Felis catus CLEC3B, C-type lectin domain family 3 member B

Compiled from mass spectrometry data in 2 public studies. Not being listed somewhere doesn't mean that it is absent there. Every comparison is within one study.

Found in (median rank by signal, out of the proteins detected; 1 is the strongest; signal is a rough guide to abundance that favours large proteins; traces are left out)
  blood serum; rank 72 of 140 (1 study)
  renal medulla; rank 940 of 2400 (1 study)
  renal cortex; rank 1100 of 2600 (1 study)